# Sus scrofa PEG10 CCHC-type domain-containing protein

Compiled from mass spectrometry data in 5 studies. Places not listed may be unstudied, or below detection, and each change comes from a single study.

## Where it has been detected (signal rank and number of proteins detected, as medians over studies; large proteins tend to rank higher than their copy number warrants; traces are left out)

- liver  rank 600 of 5600 (1 study)
- longissimus dorsi muscle  rank 1000 of 5100 (1 study)
- IPEC-J2 cells (Sus scrofa with Salmonella enterica)  rank 900 of 2100 (1 study)
- IPEC-J2 cells  rank 1100 of 2000 (1 study)
- pituitary gland  rank 3300 of 6400 (1 study)
- pancreatic ductal organoids  rank 4500 of 8300 (1 study)

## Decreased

- born to hyperglycemic mothers vs born to normoglycemic mothers — liver of 3-day-old wild-type piglets — 1.9× (n=9)